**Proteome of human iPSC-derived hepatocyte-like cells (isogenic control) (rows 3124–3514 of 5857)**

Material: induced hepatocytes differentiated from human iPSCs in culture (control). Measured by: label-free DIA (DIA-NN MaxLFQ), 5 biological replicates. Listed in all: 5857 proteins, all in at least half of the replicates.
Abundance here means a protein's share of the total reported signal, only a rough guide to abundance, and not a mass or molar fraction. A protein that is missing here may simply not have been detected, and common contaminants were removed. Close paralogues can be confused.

MPDZ: 37 ppm; YKT6: 37 ppm; TNS3: 37 ppm; MYG1: 37 ppm; AAK1: 37 ppm; SLC35E1: 37 ppm; DCPS: 37 ppm; EPS15L1: 37 ppm; SLC31A1: 37 ppm; PIGT: 37 ppm; RBBP4: 37 ppm; CTTNBP2NL: 37 ppm; GLTPD2: 37 ppm; GNG12: 37 ppm; FLYWCH2: 37 ppm; DERA: 37 ppm; WDR45B: 37 ppm; KRR1: 37 ppm; COA7: 37 ppm; F10: 37 ppm; GBE1: 36 ppm.
MAP7: 36 ppm; NSD1: 36 ppm; MTCL1: 36 ppm; DDR1: 36 ppm; TBC1D20: 36 ppm; SMN1: 36 ppm; ALG13: 36 ppm; COG6: 36 ppm; UGT8: 36 ppm; FASTKD2: 36 ppm; USP15: 36 ppm; NAA10: 36 ppm; NFU1: 36 ppm; TUBG1: 36 ppm; PSME4: 36 ppm; ADPRS: 36 ppm; SMAD4: 36 ppm; KDF1: 36 ppm; RIT1: 36 ppm; SNX1: 36 ppm; POLG: 36 ppm.
TBL1XR1: 36 ppm; GATAD2A: 36 ppm; HDGFL2: 36 ppm; CADM4: 36 ppm; PIP5K1A: 36 ppm; POLR2I: 36 ppm; RAB11FIP3: 36 ppm; RNASE1: 36 ppm; TTC38: 36 ppm; STARD3NL: 36 ppm; FHL2: 36 ppm; RRAS: 36 ppm; PPP3CB: 36 ppm; PCDH7: 36 ppm; COG3: 36 ppm; DPP9: 36 ppm; TRIOBP: 36 ppm; AMFR: 36 ppm; ATP6V1F: 36 ppm; SLC35A3: 36 ppm; RTN2: 36 ppm.
SNX4: 36 ppm; ARPIN: 36 ppm; ZFR: 36 ppm; AMPD2: 36 ppm; RECQL: 36 ppm; CUTA: 36 ppm; HAT1: 36 ppm; NCBP1: 36 ppm; TMSB4X: 36 ppm; RELCH: 36 ppm; NCBP2: 36 ppm; RPE: 36 ppm; PEA15: 36 ppm; HBS1L: 35 ppm; ARID1A: 35 ppm; TARBP2: 35 ppm; AHCTF1: 35 ppm; NHP2: 35 ppm; TRRAP: 35 ppm; USP16: 35 ppm; SIGIRR: 35 ppm.
CCNT2: 35 ppm; RNF114: 35 ppm; CRABP2: 35 ppm; EPHA2: 35 ppm; RFT1: 35 ppm; CAVIN1: 35 ppm; SLC39A7: 35 ppm; CRACD: 35 ppm; CBX5: 35 ppm; STAG2: 35 ppm; STRBP: 35 ppm; IGFBP5: 35 ppm; TYRO3: 35 ppm; TBC1D17: 35 ppm; EXOC3: 35 ppm; SLC4A7: 35 ppm; LRP4: 35 ppm; NAGK: 35 ppm; MBTPS2: 35 ppm; SHTN1: 35 ppm; PTPN2: 35 ppm.
TBC1D10A: 35 ppm; H2AC21: 35 ppm; NEXN: 35 ppm; PPP4R2: 35 ppm; POLR1B: 35 ppm; FN3KRP: 35 ppm; CKMT1A: 35 ppm; CHST13: 35 ppm; CDC42EP2: 35 ppm; MRPL30: 35 ppm; RFC1: 35 ppm; SMAD2: 35 ppm; ZNF318: 35 ppm; POP4: 35 ppm; CUL3: 35 ppm; WNK3: 35 ppm; NME4: 35 ppm; AATF: 35 ppm; RND1: 35 ppm; MMP15: 35 ppm; UXS1: 35 ppm.
GTF3C1: 35 ppm; AGO1: 34 ppm; VPS28: 34 ppm; PIP4K2A: 34 ppm; TOR1A: 34 ppm; TRAPPC9: 34 ppm; INTS11: 34 ppm; OGA: 34 ppm; RRM1: 34 ppm; NDUFA11: 34 ppm; YTHDF1: 34 ppm; ACE: 34 ppm; PGM2: 34 ppm; TMF1: 34 ppm; BLVRA: 34 ppm; PALM: 34 ppm; SMCHD1: 34 ppm; EXTL3: 34 ppm; RBM42: 34 ppm; CHMP2A: 34 ppm; MAD2L1: 34 ppm.
PPP3CA: 34 ppm; POP1: 34 ppm; NT5C: 34 ppm; TMEM192: 34 ppm; UGT3A1: 34 ppm; AP1S1: 34 ppm; HMGCR: 34 ppm; PTAR1: 34 ppm; PPP6R3: 34 ppm; GATB: 34 ppm; IRGQ: 34 ppm; RFC2: 34 ppm; EXT2: 34 ppm; SPRYD7: 34 ppm; RIC8A: 34 ppm; IGFBP2: 34 ppm; ISCU: 34 ppm; STX16: 34 ppm; IK: 34 ppm; COPS8: 34 ppm; AKT1S1: 34 ppm.
CNOT10: 34 ppm; CLYBL: 34 ppm; HECTD1: 34 ppm; OCRL: 34 ppm; SNW1: 34 ppm; CRMP1: 34 ppm; FOXK1: 34 ppm; LUC7L: 34 ppm; IGF1R: 34 ppm; EIF2B2: 34 ppm; PPP1R21: 34 ppm; PPP6R1: 34 ppm; DDB2: 34 ppm; TMEM87B: 33 ppm; DAGLA: 33 ppm; AFF4: 33 ppm; TMEM160: 33 ppm; OSBPL8: 33 ppm; ROBO1: 33 ppm; MAT2B: 33 ppm; CHLSN: 33 ppm.
MAP2K6: 33 ppm; LIPC: 33 ppm; CWC27: 33 ppm; CAST: 33 ppm; NOL6: 33 ppm; FREM2: 33 ppm; HSPA13: 33 ppm; SPIN1: 33 ppm; SALL4: 33 ppm; QNG1: 33 ppm; SYMPK: 33 ppm; SPECC1L: 33 ppm; BCS1L: 33 ppm; CD2BP2: 33 ppm; RND3: 33 ppm; SRM: 33 ppm; GIGYF2: 33 ppm; THOC5: 33 ppm; MORF4L2: 33 ppm; KCTD5: 33 ppm; MICU2: 33 ppm.
DCTPP1: 33 ppm; DTNA: 33 ppm; TRIM24: 33 ppm; SRPK2: 33 ppm; SELENOH: 33 ppm; MTPN: 33 ppm; RRAGC: 33 ppm; MBD3: 33 ppm; RNF7: 33 ppm; LPIN2: 33 ppm; LMBRD1: 33 ppm; IPO4: 33 ppm; COBLL1: 33 ppm; SORT1: 33 ppm; RPF2: 33 ppm; KCMF1: 33 ppm; TMSB10: 33 ppm; DCTN3: 33 ppm; POLR2C: 33 ppm; CORO1A: 33 ppm; CAP2: 33 ppm.
GAPVD1: 33 ppm; INPPL1: 33 ppm; UBA6: 33 ppm; ARHGAP35: 33 ppm; UBAC2: 33 ppm; NQO2: 33 ppm; TNFRSF10B: 32 ppm; OPA3: 32 ppm; GMPPB: 32 ppm; RTKN: 32 ppm; CTNNAL1: 32 ppm; HOMER1: 32 ppm; TJAP1: 32 ppm; MLST8: 32 ppm; UBE3A: 32 ppm; ARFGEF2: 32 ppm; CSRP1: 32 ppm; YTHDC1: 32 ppm; CPE: 32 ppm; SETDB1: 32 ppm; RNF20: 32 ppm.
NT5DC3: 32 ppm; BMS1: 32 ppm; PLEKHA1: 32 ppm; COMTD1: 32 ppm; TRIM4: 32 ppm; C1D: 32 ppm; TERF2: 32 ppm; METTL3: 32 ppm; FARP2: 32 ppm; GUF1: 32 ppm; CSTB: 32 ppm; SNX7: 32 ppm; DDC: 32 ppm; CD63: 32 ppm; GAN: 32 ppm; GPRC5C: 32 ppm; CORO7: 32 ppm; ENTPD4: 32 ppm; ZNF598: 32 ppm; METTL14: 32 ppm; KIF21A: 32 ppm.
B4GAT1: 32 ppm; CDS2: 32 ppm; SLC1A5: 32 ppm; DAPK3: 32 ppm; CER1: 32 ppm; NMD3: 32 ppm; TRAPPC1: 32 ppm; ARFGAP2: 32 ppm; BNIP3L: 32 ppm; PDS5B: 32 ppm; SIRT3: 32 ppm; ATPAF2: 32 ppm; TRAFD1: 32 ppm; ESRP2: 32 ppm; ISOC1: 32 ppm; COPS5: 32 ppm; GTF3C5: 32 ppm; SUPV3L1: 31 ppm; CIAO2B: 31 ppm; PPME1: 31 ppm; FLAD1: 31 ppm.
RFC5: 31 ppm; CRYL1: 31 ppm; MACROH2A1: 31 ppm; NRBP1: 31 ppm; NTMT1: 31 ppm; RPS6KA1: 31 ppm; TCF25: 31 ppm; MYO5B: 31 ppm; MARVELD2: 31 ppm; GGT7: 31 ppm; THYN1: 31 ppm; SLC38A9: 31 ppm; DNAJB1: 31 ppm; DIS3: 31 ppm; UBE2O: 31 ppm; CUL7: 31 ppm; HEATR3: 31 ppm; UGCG: 31 ppm; MTIF3: 31 ppm; CEBPZ: 31 ppm; TAF5: 31 ppm.
CCDC50: 31 ppm; AGL: 31 ppm; CANT1: 31 ppm; CPPED1: 31 ppm; UBTF: 31 ppm; XPO7: 31 ppm; ZNF326: 31 ppm; CHD1L: 31 ppm; DTNBP1: 31 ppm; RAB6B: 31 ppm; ABHD4: 31 ppm; ARHGAP8: 31 ppm; XRCC1: 31 ppm; TBC1D15: 31 ppm; APAF1: 31 ppm; OPLAH: 31 ppm; GGA2: 31 ppm; MED18: 31 ppm; WIZ: 31 ppm; GTF3C2: 31 ppm; HTT: 31 ppm.
SH3BP4: 31 ppm; BNIP1: 31 ppm; TUT4: 31 ppm; ROMO1: 31 ppm; TRMT1: 31 ppm; PDE5A: 31 ppm; TPD52L1: 31 ppm; DDX54: 31 ppm; ALG9: 31 ppm; DDX27: 31 ppm; FIS1: 31 ppm; THOC2: 31 ppm; UNG: 31 ppm; ECHDC1: 31 ppm; NAA35: 31 ppm; PARVA: 31 ppm; GRIPAP1: 31 ppm; WASL: 31 ppm; COBL: 31 ppm; ISYNA1: 31 ppm; DCTN4: 31 ppm.
UBE2J1: 31 ppm; AK1: 31 ppm; RBM4B: 30 ppm; NCKIPSD: 30 ppm; BAD: 30 ppm; EOGT: 30 ppm; GFER: 30 ppm; GNG10: 30 ppm; ALKBH5: 30 ppm; USP11: 30 ppm; ANP32E: 30 ppm; ST3GAL2: 30 ppm; ZC3H4: 30 ppm; RTF1: 30 ppm; CLASP2: 30 ppm; RBSN: 30 ppm; TRIP12: 30 ppm; ANKRD46: 30 ppm; LDLR: 30 ppm; GOLT1B: 30 ppm; HERC4: 30 ppm.
ADSS2: 30 ppm; IL1RAP: 30 ppm; PBRM1: 30 ppm; MED22: 30 ppm; MARK2: 30 ppm; ATG5: 30 ppm; WTAP: 30 ppm; GEMIN6: 30 ppm; RNF213: 30 ppm; COL4A6: 30 ppm; RBMS1: 30 ppm; PTPN9: 30 ppm; MPV17L2: 30 ppm.